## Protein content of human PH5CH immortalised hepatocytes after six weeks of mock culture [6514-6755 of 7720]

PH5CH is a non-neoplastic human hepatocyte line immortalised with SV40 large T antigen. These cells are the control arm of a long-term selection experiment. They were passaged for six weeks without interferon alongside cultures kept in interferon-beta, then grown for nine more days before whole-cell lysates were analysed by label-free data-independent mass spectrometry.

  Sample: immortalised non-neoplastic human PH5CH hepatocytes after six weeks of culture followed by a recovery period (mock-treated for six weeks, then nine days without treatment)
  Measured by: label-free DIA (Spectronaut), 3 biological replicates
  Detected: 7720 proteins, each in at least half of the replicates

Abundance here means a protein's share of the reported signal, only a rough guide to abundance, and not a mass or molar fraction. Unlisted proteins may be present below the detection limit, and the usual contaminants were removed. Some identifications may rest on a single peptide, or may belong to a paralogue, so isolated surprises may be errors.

rank,gene_name,abundance (ppm),found_in
6514,GLRX2,5.2,2/3
6515,KCTD14,5.2,3/3
6516,ORC4,5.2,3/3
6517,TBP,5.2,3/3
6518,PPP2R2D,5.2,3/3
6519,PIAS3,5.2,3/3
6520,TPST1,5.2,3/3
6521,VAMP5,5.2,2/3
6522,CEP192,5.2,3/3
6523,SSH1,5.2,3/3
6524,CD99L2,5.1,3/3
6525,HSD17B8,5.1,2/3
6526,PLA2G4A,5.1,3/3
6527,DENND6A,5.1,3/3
6528,CD276,5.1,3/3
6529,MTMR14,5.1,3/3
6530,FAM193A,5.1,2/3
6531,CYTH2,5.1,2/3
6532,LRRC1,5.1,3/3
6533,TOP3A,5.1,3/3
6534,CTDSP1,5.1,3/3
6535,DHRS13,5.1,3/3
6536,ATP13A3,5.1,3/3
6537,OAS1,5.1,2/3
6538,TBC1D8,5.1,3/3
6539,CLK3,5.1,3/3
6540,TGFBRAP1,5.1,3/3
6541,HDAC4,5.1,3/3
6542,STX3,5.1,3/3
6543,CRCP,5.1,3/3
6544,ARIH2,5.1,3/3
6545,RYBP,5.1,3/3
6546,SH3D19,5.1,3/3
6547,LIN54,5.1,3/3
6548,VASN,5.1,3/3
6549,SERPING1,5.1,3/3
6550,SLC25A28,5.1,3/3
6551,TNRC6C,5.1,3/3
6552,TSPAN6,5.1,3/3
6553,HIKESHI,5.1,3/3
6554,TBC1D25,5.1,3/3
6555,RMND5A,5.1,3/3
6556,ANXA8L1,5.1,3/3
6557,KDM4A,5.1,3/3
6558,MEX3C,5.1,3/3
6559,ELP6,5,3/3
6560,TAPBPL,5,2/3
6561,PLAU,5,2/3
6562,WDR47,5,3/3
6563,PREPL,5,3/3
6564,EPB41,5,3/3
6565,SECISBP2L,5,3/3
6566,SECISBP2,5,3/3
6567,AKIRIN2,5,3/3
6568,NFATC4,5,3/3
6569,MFGE8,5,2/3
6570,CLCN3,5,3/3
6571,NRK,5,3/3
6572,NFIX,5,3/3
6573,GMIP,5,3/3
6574,CHCHD7,5,3/3
6575,VPS8,5,3/3
6576,TFAP4,5,3/3
6577,SLC41A3,5,3/3
6578,WDTC1,5,3/3
6579,CCDC85C,5,3/3
6580,GBA2,5,3/3
6581,PDP2,5,3/3
6582,SELENOO,5,2/3
6583,DROSHA,5,3/3
6584,ENPP4,5,3/3
6585,MCM8,5,3/3
6586,LLGL2,4.9,3/3
6587,HECTD4,4.9,2/3
6588,CDC26,4.9,3/3
6589,PRKCD,4.9,3/3
6590,IRAK4,4.9,3/3
6591,FBXO17,4.9,3/3
6592,CYP4V2,4.9,3/3
6593,VIPAS39,4.9,3/3
6594,SIVA1,4.9,3/3
6595,PALD1,4.9,3/3
6596,PTTG1IP,4.9,2/3
6597,METTL15,4.9,3/3
6598,MON1B,4.9,3/3
6599,BLOC1S4,4.9,3/3
6600,ACAP1,4.9,2/3
6601,CD82,4.9,3/3
6602,ZDHHC6,4.9,2/3
6603,PITPNM1,4.9,3/3
6604,ANK3,4.9,3/3
6605,MIS18BP1,4.9,2/3
6606,CCNY,4.9,3/3
6607,IFT56,4.9,3/3
6608,ING5,4.9,2/3
6609,ST18,4.9,2/3
6610,PALM,4.9,3/3
6611,EXO1,4.9,3/3
6612,NDUFAF5,4.9,3/3
6613,FCHSD2,4.9,2/3
6614,DDX55,4.9,3/3
6615,RGPD5,4.9,3/3
6616,MARCHF7,4.9,3/3
6617,RUSF1,4.9,2/3
6618,DNAI4,4.9,3/3
6619,ZFC3H1,4.9,3/3
6620,FBXL12,4.8,3/3
6621,CARNMT1,4.8,3/3
6622,CDK11A,4.8,2/3
6623,ARID4A,4.8,3/3
6624,SNX24,4.8,3/3
6625,INTS12,4.8,3/3
6626,CYP2C8,4.8,2/3
6627,NHEJ1,4.8,3/3
6628,TTC7A,4.8,3/3
6629,FGD6,4.8,3/3
6630,TTC39C,4.8,3/3
6631,PLA1A,4.8,2/3
6632,NUBPL,4.8,3/3
6633,SP4,4.8,3/3
6634,BLTP3B,4.8,3/3
6635,GXYLT1,4.8,3/3
6636,PIK3C2B,4.8,2/3
6637,HLA-E,4.8,3/3
6638,SPPL2A,4.8,2/3
6639,PARP9,4.8,3/3
6640,APTX,4.8,3/3
6641,SUDS3,4.8,3/3
6642,MFSD1,4.8,3/3
6643,MTFR1L,4.8,2/3
6644,LCMT2,4.8,3/3
6645,SPTBN2,4.8,3/3
6646,CACUL1,4.8,3/3
6647,SLFN14,4.8,3/3
6648,PACC1,4.8,3/3
6649,TSPYL2,4.7,3/3
6650,LTBP2,4.7,3/3
6651,BLM,4.7,3/3
6652,TECPR2,4.7,3/3
6653,CPE,4.7,2/3
6654,BIRC3,4.7,3/3
6655,FOXL2,4.7,3/3
6656,OBI1,4.7,3/3
6657,SGMS1,4.7,3/3
6658,RUFY3,4.7,3/3
6659,UGCG,4.7,3/3
6660,BRCA2,4.7,3/3
6661,ZNF439,4.7,2/3
6662,RBM47,4.7,3/3
6663,SRGAP1,4.7,3/3
6664,ARHGEF26,4.7,3/3
6665,ACAD8,4.7,2/3
6666,ADARB1,4.7,3/3
6667,ZBTB11,4.7,3/3
6668,DNAJC30,4.7,3/3
6669,RUNX1,4.7,3/3
6670,MBD4,4.7,3/3
6671,ATPAF2,4.7,3/3
6672,NFXL1,4.7,3/3
6673,ABHD6,4.7,2/3
6674,USP25,4.7,3/3
6675,HIVEP1,4.7,2/3
6676,WDR59,4.7,3/3
6677,CRADD,4.7,3/3
6678,TSEN54,4.7,3/3
6679,KAZN,4.6,3/3
6680,CLUAP1,4.6,3/3
6681,PPP1R3A,4.6,2/3
6682,JADE2,4.6,3/3
6683,KIF13A,4.6,3/3
6684,CCHCR1,4.6,3/3
6685,ARHGEF11,4.6,3/3
6686,RFXAP,4.6,3/3
6687,DOCK6,4.6,3/3
6688,CCM2,4.6,3/3
6689,ABCD1,4.6,3/3
6690,ZNF574,4.6,3/3
6691,C2orf69,4.6,3/3
6692,POLR3H,4.6,3/3
6693,DNMT3A,4.6,3/3
6694,NDFIP2,4.6,3/3
6695,AMMECR1L,4.6,3/3
6696,APIP,4.6,3/3
6697,DVL2,4.6,3/3
6698,FANCD2,4.6,3/3
6699,TMEM181,4.6,3/3
6700,ACD,4.6,3/3
6701,PLEK2,4.5,3/3
6702,ARHGAP32,4.5,2/3
6703,CHCHD5,4.5,3/3
6704,SLC35F2,4.5,3/3
6705,SIK2,4.5,3/3
6706,CEMIP2,4.5,3/3
6707,EFEMP1,4.5,3/3
6708,TTC28,4.5,3/3
6709,ADAMTS1,4.5,3/3
6710,PPP1R13B,4.5,3/3
6711,DNAJC12,4.5,3/3
6712,PREX1,4.5,2/3
6713,CYB5R4,4.5,2/3
6714,FRS2,4.5,3/3
6715,MED19,4.5,2/3
6716,FBXO11,4.5,3/3
6717,PHAF1,4.5,2/3
6718,FCHSD1,4.5,3/3
6719,PRXL2B,4.5,2/3
6720,N4BP1,4.5,3/3
6721,TMEM120A,4.5,3/3
6722,ETV3,4.5,3/3
6723,ICE1,4.5,3/3
6724,BTBD10,4.5,2/3
6725,SULT1C4,4.5,2/3
6726,ARID5B,4.5,3/3
6727,AIF1L,4.5,3/3
6728,KLHL18,4.5,3/3
6729,KLHL22,4.5,3/3
6730,APBA3,4.5,3/3
6731,MYL3,4.5,3/3
6732,CNPY4,4.5,2/3
6733,MED22,4.5,3/3
6734,BLTP3A,4.4,3/3
6735,HERC1,4.4,3/3
6736,ZBTB1,4.4,3/3
6737,ATF2,4.4,3/3
6738,CDH1,4.4,2/3
6739,LHCGR,4.4,2/3
6740,TRIM23,4.4,3/3
6741,EMSY,4.4,3/3
6742,DQX1,4.4,3/3
6743,ZBTB33,4.4,3/3
6744,ST7,4.4,2/3
6745,CPAP,4.4,3/3
6746,CYB5R2,4.4,3/3
6747,LRIF1,4.4,3/3
6748,CEP20,4.4,2/3
6749,SH2B1,4.4,3/3
6750,RNF170,4.4,3/3
6751,SNX13,4.4,3/3
6752,DPP8,4.4,3/3
6753,CFAP97,4.4,3/3
6754,SLX4IP,4.4,3/3
6755,ABL1,4.4,3/3